**Caenorhabditis elegans mrpl-53 (Mitochondrial Ribosomal Protein, Large)**

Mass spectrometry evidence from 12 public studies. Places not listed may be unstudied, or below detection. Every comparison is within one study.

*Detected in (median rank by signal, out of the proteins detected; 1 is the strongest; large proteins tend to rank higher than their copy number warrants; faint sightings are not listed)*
- gonad: no. 1400 of 2500 (1 study)
- whole body: no. 2300 of 5100 (4 studies, 1600 to 3500)
- whole animal: no. 2500 of 5500 (2 studies, 2200 to 2800)
- whole organism: no. 2800 of 4500 (1 study)
- young adult: no. 3000 of 5200 (2 studies, 2400 to 3600)

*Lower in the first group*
- UV-B (60 mJ/cm2, 6 h) vs mock treatment [whole L1 larvae of Caenorhabditis elegans lin-52(n771) mutants]: 1.7x (n=5)
- day 6 vs day 0, wild type [insoluble protein aggregates from Caenorhabditis elegans]: 2.2x (n=3)

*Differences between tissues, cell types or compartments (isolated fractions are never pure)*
- gonad vs intestine, single-worm tissue [Caenorhabditis elegans]: 4.2x higher (n=6)